## Macaca fascicularis FAHD2A (Fumarylacetoacetate hydrolase domain containing 2A)

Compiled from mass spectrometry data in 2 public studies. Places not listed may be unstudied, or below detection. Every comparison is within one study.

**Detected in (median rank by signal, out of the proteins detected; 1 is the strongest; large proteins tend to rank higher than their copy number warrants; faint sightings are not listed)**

  spinal cord	rank 390 of 5200 (1 study)
  cerebral cortex	rank 470 of 5300 (1 study)

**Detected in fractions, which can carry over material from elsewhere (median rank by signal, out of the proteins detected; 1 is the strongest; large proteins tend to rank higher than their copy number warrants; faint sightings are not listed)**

  cerebral cortex, synaptosomes	rank 120 of 7900 (1 study)